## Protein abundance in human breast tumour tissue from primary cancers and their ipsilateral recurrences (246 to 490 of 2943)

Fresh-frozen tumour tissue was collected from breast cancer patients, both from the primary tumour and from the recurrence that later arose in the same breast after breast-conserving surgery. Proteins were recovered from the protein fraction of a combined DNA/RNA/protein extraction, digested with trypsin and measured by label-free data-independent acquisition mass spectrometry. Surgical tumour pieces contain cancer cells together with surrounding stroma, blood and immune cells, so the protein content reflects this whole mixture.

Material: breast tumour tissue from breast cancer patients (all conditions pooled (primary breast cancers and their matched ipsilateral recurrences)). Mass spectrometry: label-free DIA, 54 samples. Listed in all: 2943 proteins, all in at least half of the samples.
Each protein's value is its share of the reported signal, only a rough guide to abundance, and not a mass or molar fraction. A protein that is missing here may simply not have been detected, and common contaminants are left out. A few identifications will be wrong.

Small ribosomal subunit protein uS5 (RPS2): 550 ppm; EH domain-containing protein 2 (EHD2): 550 ppm; Plasma protease C1 inhibitor (SERPING1): 550 ppm; Probable ATP-dependent RNA helicase DDX17 (DDX17): 550 ppm; 4-trimethylaminobutyraldehyde dehydrogenase (ALDH9A1): 540 ppm; Large ribosomal subunit protein eL6 (RPL6): 530 ppm, seen in 53 of 54; Dolichyl-diphosphooligosaccharide--protein glycosyltransferase subunit 2 (RPN2): 530 ppm; Tripeptidyl-peptidase 1 (TPP1): 530 ppm; Lactotransferrin (LTF): 530 ppm, seen in 51 of 54; ATP synthase F(0) complex subunit g, mitochondrial (ATP5MG): 520 ppm; Nucleolin (NCL): 520 ppm; Isocitrate dehydrogenase [NADP] cytoplasmic (IDH1): 520 ppm; Large ribosomal subunit protein eL27 (RPL27): 520 ppm; Small ribosomal subunit protein uS11 (RPS14): 520 ppm; Lactoylglutathione lyase (GLO1): 520 ppm; Transcription intermediary factor 1-beta (TRIM28): 520 ppm; Glucosidase 2 subunit beta (PRKCSH): 510 ppm; Inter-alpha-trypsin inhibitor heavy chain H1 (ITIH1): 510 ppm; Dermatopontin (DPT): 510 ppm; Zyxin (ZYX): 500 ppm.
Deoxynucleoside triphosphate triphosphohydrolase SAMHD1 (SAMHD1): 500 ppm; Large ribosomal subunit protein eL8 (RPL7A): 500 ppm; Vesicular integral-membrane protein VIP36 (LMAN2): 490 ppm; Non-selective voltage-gated ion channel VDAC2 (VDAC2): 490 ppm; Aconitate hydratase, mitochondrial (ACO2): 490 ppm; Ras-related protein Rab-7a (RAB7A): 490 ppm; Protein S100-A10 (S100A10): 490 ppm; Phosphoglycerate mutase 1 (PGAM1): 480 ppm; C-1-tetrahydrofolate synthase, cytoplasmic (MTHFD1): 480 ppm; Protein transport protein Sec31A (SEC31A): 480 ppm; 3-hydroxyacyl-CoA dehydrogenase type-2 (HSD17B10): 480 ppm; 2,4-dienoyl-CoA reductase [(3E)-enoyl-CoA-producing], mitochondrial (DECR1): 480 ppm; Desmoplakin (DSP): 480 ppm; Interleukin enhancer-binding factor 2 (ILF2): 480 ppm; Ribonuclease inhibitor (RNH1): 470 ppm; Peroxisomal multifunctional enzyme type 2 (HSD17B4): 470 ppm; Glucose-6-phosphate 1-dehydrogenase (G6PD): 470 ppm; Ribosome-binding protein 1 (RRBP1): 470 ppm, seen in 50 of 54; Dihydrolipoyllysine-residue succinyltransferase component of 2-oxoglutarate dehydrogenase complex, mitochondrial (DLST): 470 ppm; Far upstream element-binding protein 2 (KHSRP): 470 ppm.
BTB/POZ domain-containing protein KCTD12 (KCTD12): 460 ppm; Peroxiredoxin-5, mitochondrial (PRDX5): 460 ppm; ATP-citrate synthase (ACLY): 460 ppm; Eukaryotic initiation factor 4A-I (EIF4A1): 460 ppm; Adenylate kinase 2, mitochondrial (AK2): 460 ppm; Solute carrier family 25 member 3 (SLC25A3): 450 ppm; Annexin A4 (ANXA4): 450 ppm; Actin-related protein 2 (ACTR2): 450 ppm; Elongation factor 1-beta (EEF1B2): 450 ppm; Macrophage-capping protein (CAPG): 450 ppm; UTP--glucose-1-phosphate uridylyltransferase (UGP2): 450 ppm; Non-POU domain-containing octamer-binding protein (NONO): 450 ppm; Pigment epithelium-derived factor (SERPINF1): 450 ppm; UDP-glucose 6-dehydrogenase (UGDH): 450 ppm; NADH-ubiquinone oxidoreductase 75 kDa subunit, mitochondrial (NDUFS1): 450 ppm; Proteasome activator complex subunit 2 (PSME2): 440 ppm; Septin-2 (SEPTIN2): 440 ppm; Adipocyte plasma membrane-associated protein (APMAP): 440 ppm; Polypyrimidine tract-binding protein 1 (PTBP1): 430 ppm; Large ribosomal subunit protein uL5 (RPL11): 430 ppm.
Heat shock 70 kDa protein 4 (HSPA4): 430 ppm; Delta(3,5)-Delta(2,4)-dienoyl-CoA isomerase, mitochondrial (ECH1): 420 ppm; Epiplakin (EPPK1): 420 ppm, seen in 52 of 54; Leucine-rich PPR motif-containing protein, mitochondrial (LRPPRC): 420 ppm; Dolichyl-diphosphooligosaccharide--protein glycosyltransferase 48 kDa subunit (DDOST): 420 ppm; Lamin-B1 (LMNB1): 420 ppm; Biliverdin reductase A (BLVRA): 420 ppm; EMILIN-1 (EMILIN1): 420 ppm; Peptidyl-prolyl cis-trans isomerase FKBP4 (FKBP4): 420 ppm; Zinc-alpha-2-glycoprotein (AZGP1): 420 ppm; Epoxide hydrolase 1 (EPHX1): 420 ppm; Unconventional myosin-Ic (MYO1C): 420 ppm; Adapter SH3BGRL (SH3BGRL): 420 ppm; Coagulation factor XIII A chain (F13A1): 410 ppm; Vigilin (HDLBP): 410 ppm; Eukaryotic initiation factor 4A-III (EIF4A3): 410 ppm; Protein S100-A4 (S100A4): 410 ppm; Coronin-1B (CORO1B): 410 ppm; Thrombospondin-2 (THBS2): 410 ppm; Inter-alpha-trypsin inhibitor heavy chain H4 (ITIH4): 400 ppm.
Poly [ADP-ribose] polymerase 1 (PARP1): 400 ppm; Endoplasmic reticulum resident protein 29 (ERP29): 400 ppm; Synaptic vesicle membrane protein VAT-1 homolog (VAT1): 400 ppm; Structural maintenance of chromosomes protein 2 (SMC2): 400 ppm; Large ribosomal subunit protein eL15 (RPL15): 390 ppm; Serine/threonine-protein phosphatase 2A 65 kDa regulatory subunit A alpha isoform (PPP2R1A): 390 ppm; ELAV-like protein 1 (ELAVL1): 390 ppm; T-complex protein 1 subunit delta (CCT4): 390 ppm; Coatomer subunit beta' (COPB2): 390 ppm; Rho GDP-dissociation inhibitor 1 (ARHGDIA): 390 ppm; Acetyl-CoA acetyltransferase, mitochondrial (ACAT1): 390 ppm; MICOS complex subunit MIC60 (IMMT): 390 ppm; Protein S100-A11 (S100A11): 380 ppm; Immunoglobulin heavy constant mu (IGHM): 380 ppm; 10 kDa heat shock protein, mitochondrial (HSPE1): 380 ppm; Coatomer subunit delta (ARCN1): 380 ppm; 14-3-3 protein gamma (YWHAG): 380 ppm; Protein ERGIC-53 (LMAN1): 370 ppm; Carbonic anhydrase 1 (CA1): 370 ppm; Kininogen-1 (KNG1): 370 ppm.
14-3-3 protein epsilon (YWHAE): 370 ppm; Leukocyte elastase inhibitor (SERPINB1): 370 ppm; Complement factor B (CFB): 370 ppm; Small ribosomal subunit protein eS7 (RPS7): 370 ppm; Stress-induced-phosphoprotein 1 (STIP1): 360 ppm; Catalase (CAT): 360 ppm; Tryptophan--tRNA ligase, cytoplasmic (WARS1): 360 ppm; Proteasome subunit alpha type-6 (PSMA6): 350 ppm; Nicotinamide N-methyltransferase (NNMT): 350 ppm; Glycogen phosphorylase, brain form (PYGB): 350 ppm; F-actin-capping protein subunit alpha-1 (CAPZA1): 350 ppm; Asparaginyl-tRNA synthetase (NARS2): 350 ppm, seen in 52 of 54; Actin-related protein 2/3 complex subunit 5 (ARPC5): 350 ppm; 14-3-3 protein theta (YWHAQ): 350 ppm; Caldesmon (CALD1): 340 ppm; Alpha-aminoadipic semialdehyde dehydrogenase (ALDH7A1): 340 ppm; Ubiquitin carboxyl-terminal hydrolase 14 (USP14): 340 ppm; Actin-related protein 2/3 complex subunit 1B (ARPC1B): 340 ppm; N-acetyl-D-glucosamine kinase (NAGK): 340 ppm; Isoleucine--tRNA ligase, cytoplasmic (IARS1): 340 ppm.
Proteasome subunit alpha type-2 (PSMA2): 340 ppm; Membrane-associated progesterone receptor component 2 (PGRMC2): 340 ppm; Non-selective voltage-gated ion channel VDAC3 (VDAC3): 340 ppm; Enoyl-CoA hydratase, mitochondrial (ECHS1): 340 ppm; Glutamate dehydrogenase 1, mitochondrial (GLUD1): 340 ppm; Small ribosomal subunit protein eS1 (RPS3A): 340 ppm; Fascin (FSCN1): 340 ppm; Cell division control protein 42 homolog (CDC42): 330 ppm; Microtubule-associated protein 4 (MAP4): 330 ppm; Hypoxia up-regulated protein 1 (HYOU1): 330 ppm; D-3-phosphoglycerate dehydrogenase (PHGDH): 330 ppm; Matrin-3 (MATR3): 330 ppm, seen in 51 of 54; Fructose-bisphosphate aldolase C (ALDOC): 330 ppm; Glutathione peroxidase 1 (GPX1): 330 ppm; Rho GDP-dissociation inhibitor 2 (ARHGDIB): 330 ppm; Actin-related protein 2/3 complex subunit 2 (ARPC2): 330 ppm; Heterogeneous nuclear ribonucleoprotein Q (SYNCRIP): 330 ppm; Alpha-2-HS-glycoprotein (AHSG): 330 ppm; Adipocyte enhancer-binding protein 1 (AEBP1): 330 ppm; Small nuclear ribonucleoprotein Sm D3 (SNRPD3): 320 ppm.
Proteasome subunit alpha type-1 (PSMA1): 320 ppm; Caveolae-associated protein 1 (CAVIN1): 320 ppm, seen in 52 of 54; Laminin subunit gamma-1 (LAMC1): 320 ppm; Calumenin (CALU): 320 ppm; Nucleophosmin (NPM1): 320 ppm; S-formylglutathione hydrolase (ESD): 320 ppm; Phosphoglucomutase-1 (PGM1): 320 ppm; Large ribosomal subunit protein uL1 (RPL10A): 320 ppm; Splicing factor 3B subunit 3 (SF3B3): 320 ppm; Coatomer subunit gamma-1 (COPG1): 320 ppm; Voltage-gated monoatomic cation channel TMEM109 (TMEM109): 310 ppm; Tubulin-specific chaperone A (TBCA): 310 ppm, seen in 53 of 54; Lamin-B2 (LMNB2): 310 ppm; Cytochrome b-c1 complex subunit 2, mitochondrial (UQCRC2): 310 ppm; Nidogen-1 (NID1): 310 ppm; Amine oxidase [copper-containing] 3 (AOC3): 310 ppm, seen in 47 of 54; Annexin A11 (ANXA11): 310 ppm; Ferritin heavy chain (FTH1): 310 ppm; Alanine--tRNA ligase, cytoplasmic (AARS1): 310 ppm; Splicing factor 3B subunit 1 (SF3B1): 310 ppm.
Low molecular weight phosphotyrosine protein phosphatase (ACP1): 310 ppm; Cytoplasmic aconitate hydratase (ACO1): 310 ppm; Plasminogen (PLG): 310 ppm; ATP synthase F(1) complex subunit gamma, mitochondrial (ATP5F1C): 310 ppm; Eukaryotic translation initiation factor 3 subunit B (EIF3B): 310 ppm; Transforming acidic coiled-coil-containing protein 2 (TACC2): 300 ppm; Calpain-2 catalytic subunit (CAPN2): 300 ppm; Aldehyde dehydrogenase, mitochondrial (ALDH2): 300 ppm; AP-2 complex subunit beta (AP2B1): 300 ppm; Extended synaptotagmin-1 (ESYT1): 300 ppm; Arginine--tRNA ligase, cytoplasmic (RARS1): 300 ppm; 26S proteasome regulatory subunit 7 (PSMC2): 300 ppm; Inosine-5'-monophosphate dehydrogenase 2 (IMPDH2): 300 ppm; Cytochrome c (CYCS): 300 ppm; Dehydrogenase/reductase SDR family member 4 (DHRS4): 300 ppm, seen in 52 of 54; Eukaryotic translation initiation factor 2 subunit 1 (EIF2S1): 300 ppm; Palladin (PALLD): 300 ppm; RNA-binding protein 14 (RBM14): 300 ppm; Small ribosomal subunit protein eS10 (RPS10): 290 ppm; ATP-dependent RNA helicase DDX1 (DDX1): 290 ppm.
Hydroxyacyl-coenzyme A dehydrogenase, mitochondrial (HADH): 290 ppm; Catenin delta-1 (CTNND1): 290 ppm; Integrin beta-1 (ITGB1): 290 ppm; 3-ketoacyl-CoA thiolase, mitochondrial (ACAA2): 290 ppm; Fumarylacetoacetase (FAH): 290 ppm; Heterogeneous nuclear ribonucleoprotein U-like protein 2 (HNRNPUL2): 290 ppm; Obg-like ATPase 1 (OLA1): 290 ppm; 14-3-3 protein eta (YWHAH): 290 ppm; Acylamino-acid-releasing enzyme (APEH): 290 ppm; Annexin A3 (ANXA3): 290 ppm, seen in 53 of 54; Perilipin-1 (PLIN1): 290 ppm, seen in 48 of 54; Apoptosis-inducing factor 1, mitochondrial (AIFM1): 280 ppm; Methylmalonate-semialdehyde/malonate-semialdehyde dehydrogenase [acylating], mitochondrial (ALDH6A1): 280 ppm, seen in 53 of 54; Fumarate hydratase, mitochondrial (FH): 280 ppm; RuvB-like 1 (RUVBL1): 280 ppm; 6-phosphogluconolactonase (PGLS): 280 ppm; Small ribosomal subunit protein eS6 (RPS6): 280 ppm; Vacuolar protein sorting-associated protein 35 (VPS35): 280 ppm; Serpin B6 (SERPINB6): 280 ppm; Cathepsin G (CTSG): 280 ppm, seen in 53 of 54.
Electron transfer flavoprotein subunit beta (ETFB): 280 ppm; Large ribosomal subunit protein uL23 (RPL23A): 270 ppm; Cytochrome b-c1 complex subunit 1, mitochondrial (UQCRC1): 270 ppm; Fructose-1,6-bisphosphatase 1 (FBP1): 270 ppm; Tumor protein D54 (TPD52L2): 270 ppm; High mobility group protein B1 (HMGB1): 270 ppm, seen in 47 of 54; Hepatoma-derived growth factor (HDGF): 270 ppm; Septin-9 (SEPTIN9): 270 ppm; Histidine-rich glycoprotein (HRG): 270 ppm; Glutathione S-transferase kappa 1 (GSTK1): 270 ppm; Methylcrotonoyl-CoA carboxylase beta chain, mitochondrial (MCCC2): 270 ppm, seen in 52 of 54; Small nuclear ribonucleoprotein Sm D1 (SNRPD1): 270 ppm; Peroxiredoxin-4 (PRDX4): 260 ppm; Scinderin (SCIN): 260 ppm; Proteasome subunit beta type-1 (PSMB1): 260 ppm; Glutamine--tRNA ligase (QARS1): 260 ppm; Heterochromatin protein 1-binding protein 3 (HP1BP3): 260 ppm, seen in 53 of 54; Heterogeneous nuclear ribonucleoprotein A3 (HNRNPA3): 260 ppm; Leucine-rich repeat-containing protein 47 (LRRC47): 260 ppm; Large ribosomal subunit protein uL3 (RPL3): 260 ppm.
T-complex protein 1 subunit epsilon (CCT5): 260 ppm; Large ribosomal subunit protein uL22 (RPL17): 260 ppm; Phenylalanine--tRNA ligase beta subunit (FARSB): 260 ppm; PRA1 family protein 3 (ARL6IP5): 260 ppm; 14-3-3 protein beta/alpha (YWHAB): 260 ppm; Glycerol-3-phosphate dehydrogenase, mitochondrial (GPD2): 260 ppm; Heterogeneous nuclear ribonucleoprotein R (HNRNPR): 260 ppm; Complement C1q subcomponent subunit C (C1QC): 260 ppm; Phosphopentomutase (PGM2): 260 ppm; NADPH--cytochrome P450 reductase (POR): 250 ppm; ATP-dependent 6-phosphofructokinase, liver type (PFKL): 250 ppm; Vesicle-fusing ATPase (NSF): 250 ppm; Transmembrane emp24 domain-containing protein 10 (TMED10): 250 ppm; Lupus La protein (SSB): 250 ppm, seen in 53 of 54; Prolow-density lipoprotein receptor-related protein 1 (LRP1): 250 ppm; Vesicle-trafficking protein SEC22b (SEC22B): 250 ppm; Large ribosomal subunit protein uL6 (RPL9): 250 ppm; Sorcin (SRI): 250 ppm; Protein S100-A6 (S100A6): 250 ppm; Heterogeneous nuclear ribonucleoprotein L (HNRNPL): 250 ppm.
Stalled ribosome sensor GCN1 (GCN1): 250 ppm; Glutathione reductase, mitochondrial (GSR): 250 ppm; Carbonyl reductase [NADPH] 1 (CBR1): 250 ppm; Threonine--tRNA ligase 1, cytoplasmic (TARS1): 250 ppm; T-complex protein 1 subunit eta (CCT7): 240 ppm.